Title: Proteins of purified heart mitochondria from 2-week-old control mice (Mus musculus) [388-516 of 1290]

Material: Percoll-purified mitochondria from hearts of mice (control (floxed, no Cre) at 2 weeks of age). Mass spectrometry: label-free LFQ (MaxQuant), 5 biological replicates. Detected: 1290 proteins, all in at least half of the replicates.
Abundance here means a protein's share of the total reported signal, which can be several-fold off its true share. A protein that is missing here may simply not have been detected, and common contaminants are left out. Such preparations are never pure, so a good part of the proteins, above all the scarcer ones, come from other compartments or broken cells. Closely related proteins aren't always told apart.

388. Mrpl21; 0.017%, usual location: mitochondrion
389. Txn2; 0.017%, usual location: mitochondrion
390. Mrpl19; 0.017%, usual location: mitochondrion
391. Mrps7; 0.017%, usual location: mitochondrion
392. Nt5dc3; 0.017%
393. Mrpl16; 0.017%, usual location: mitochondrion
394. Mrpl47; 0.016%, usual location: mitochondrion
395. Bckdk; 0.016%, usual location: mitochondrion
396. Mtnd4; 0.016%, usual location: mitochondrion
397. Mfn1; 0.016%, usual location: mitochondrion
398. Timm9; 0.016%, usual location: mitochondrion
399. Mmaa; 0.016%, usual location: mitochondrion and cytoplasm
400. Bckdhb; 0.016%, usual location: mitochondrion
401. Grhpr; 0.016%
402. Timm10; 0.016%, usual location: mitochondrion
403. Mrps23; 0.016%, usual location: mitochondrion
404. Mrpl10; 0.016%, usual location: mitochondrion
405. Nadk2; 0.016%, usual location: mitochondrion
406. Mpst; 0.016%, usual location: cytoplasm and mitochondrion
407. Fundc2; 0.015%, usual location: mitochondrion and nucleus
408. Mrps26; 0.015%, usual location: mitochondrion
409. Prxl2b; 0.015%, usual location: cytoplasm and cytosol
410. Mrps16; 0.015%, usual location: mitochondrion
411. Gstk1; 0.015%, usual location: mitochondrion
412. Mgst3; 0.015%, usual location: mitochondrion
413. Poldip2; 0.015%, usual location: mitochondrion and nucleus
414. Mtch1; 0.015%, usual location: mitochondrion
415. Mcat; 0.015%, usual location: mitochondrion
416. Lypla1; 0.015%, usual location: cytoplasm and cell membrane
417. Rpl3; 0.015%, usual location: nucleus and nucleolus
418. Mrpl53; 0.015%, usual location: mitochondrion
419. Dglucy; 0.015%, usual location: mitochondrion
420. Gstz1; 0.015%, usual location: cytoplasm
421. Oxa1l; 0.015%, usual location: mitochondrion
422. Isoc2a; 0.015%, usual location: cytoplasm and nucleus
423. Echdc3; 0.015%, usual location: mitochondrion
424. Eef2; 0.015%, usual location: cytoplasm and nucleus
425. Cpox; 0.015%, usual location: mitochondrion
426. Spg7; 0.015%, usual location: mitochondrion
427. Tnnt2; 0.015%
428. Akr7a2; 0.015%, usual location: mitochondrion and Golgi
429. Ecsit; 0.015%, usual location: cytoplasm and nucleus
430. Fabp4; 0.015%, usual location: cytoplasm and nucleus
431. Eno3; 0.015%, usual location: cytoplasm
432. Ndufaf1; 0.015%, usual location: mitochondrion
433. Naxe; 0.014%, usual location: mitochondrion and secreted
434. Mipep; 0.014%, usual location: mitochondrion
435. Tomm22; 0.014%, usual location: mitochondrion
436. Des; 0.014%, usual location: cytoplasm and myofibril
437. Bcl2l13; 0.014%, usual location: mitochondrion
438. Endog; 0.014%, usual location: mitochondrion
439. Park7; 0.014%, usual location: cell membrane and cytoplasm
440. Pdp1; 0.014%, usual location: mitochondrion
441. Pdpr; 0.014%, usual location: mitochondrion
442. Mrpl20; 0.014%, usual location: mitochondrion
443. Naxd; 0.014%, usual location: mitochondrion
444. Ndufaf2; 0.014%, usual location: mitochondrion
445. Rhot2; 0.014%, usual location: mitochondrion
446. Mrpl17; 0.014%, usual location: mitochondrion
447. Maob; 0.014%, usual location: mitochondrion
448. Ak4; 0.014%, usual location: mitochondrion
449. Cyb5r1; 0.014%, usual location: membrane
450. Aldh18a1; 0.014%, usual location: mitochondrion
451. Bcs1l; 0.013%, usual location: mitochondrion
452. Dut; 0.013%, usual location: nucleus
453. Sdr39u1; 0.013%
454. Cox7a2l; 0.013%, usual location: mitochondrion
455. Rpl7; 0.013%, usual location: cytoplasm
456. Tmem65; 0.013%, usual location: cell membrane and mitochondrion
457. Rpn1; 0.013%, usual location: endoplasmic reticulum
458. Pc; 0.013%, usual location: mitochondrion
459. Dnajc19; 0.013%, usual location: mitochondrion
460. Mrpl58; 0.013%, usual location: mitochondrion
461. Tmem126a; 0.013%, usual location: mitochondrion
462. Mrpl14; 0.013%, usual location: mitochondrion
463. Uqcc2; 0.013%, usual location: mitochondrion
464. Tst; 0.013%, usual location: mitochondrion
465. Mtif2; 0.012%, usual location: mitochondrion
466. Rpl7a; 0.012%, usual location: cytoplasm
467. Slc25a22; 0.012%, usual location: mitochondrion
468. Pyurf; 0.012%, usual location: mitochondrion
469. Mrpl50; 0.012%, usual location: mitochondrion
470. Atpaf1; 0.012%, usual location: mitochondrion
471. Ndufaf4; 0.012%, usual location: mitochondrion and membrane
472. UPF0598 protein C8orf82 homolog (Q8VE95); 0.012%
473. L2hgdh; 0.012%, usual location: mitochondrion
474. Mrps25; 0.012%, usual location: mitochondrion
475. Rpl4; 0.012%, usual location: cytoplasm
476. Ppib; 0.012%, usual location: endoplasmic reticulum and melanosome
477. Ppia; 0.012%, usual location: cytoplasm and secreted
478. Mrpl41; 0.012%, usual location: mitochondrion
479. Iba57; 0.012%, usual location: mitochondrion
480. Tomm5; 0.012%, usual location: mitochondrion
481. Timm8a1; 0.012%, usual location: mitochondrion
482. Ldb3; 0.012%, usual location: cytoplasm and perinuclear region
483. Sco1; 0.012%, usual location: mitochondrion
484. Dcakd; 0.012%
485. Serhl; 0.012%, usual location: cytoplasm and perinuclear region
486. Echdc2; 0.011%, usual location: mitochondrion
487. Mrpl27; 0.011%, usual location: mitochondrion
488. Pam16; 0.011%, usual location: mitochondrion
489. Mrpl23; 0.011%, usual location: mitochondrion
490. Mrpl48; 0.011%, usual location: mitochondrion
491. Yars2; 0.011%, usual location: mitochondrion
492. Lactb; 0.011%, usual location: mitochondrion
493. Rhot1; 0.011%, usual location: mitochondrion
494. Rab7a; 0.011%, usual location: cytoplasmic vesicle and phagosome membrane
495. Ptrh2; 0.011%, usual location: mitochondrion
496. Mrpl30; 0.011%, usual location: mitochondrion
497. Mrps2; 0.011%, usual location: mitochondrion
498. Sqor; 0.011%, usual location: mitochondrion
499. Mtnd1; 0.011%, usual location: mitochondrion
500. Clpb; 0.011%, usual location: mitochondrion
501. Glod4; 0.011%, usual location: mitochondrion
502. Coa3; 0.011%, usual location: mitochondrion
503. Isca2; 0.011%, usual location: mitochondrion
504. Mrpl40; 0.011%, usual location: mitochondrion
505. Grsf1; 0.011%, usual location: mitochondrion
506. Mrps18b; 0.011%, usual location: mitochondrion
507. Iscu; 0.011%, usual location: mitochondrion
508. Fdx1; 0.011%, usual location: mitochondrion
509. Mtres1; 0.011%, usual location: mitochondrion
510. Nln; 0.01%, usual location: mitochondrion and cytoplasm
511. Mcur1; 0.01%, usual location: mitochondrion
512. Ktn1; 0.01%
513. Supv3l1; 0.01%, usual location: nucleus and mitochondrion
514. Lyrm4; 0.01%, usual location: mitochondrion and nucleus
515. Atpaf2; 0.01%, usual location: mitochondrion
516. Glg1; 0.01%, usual location: cell membrane and Golgi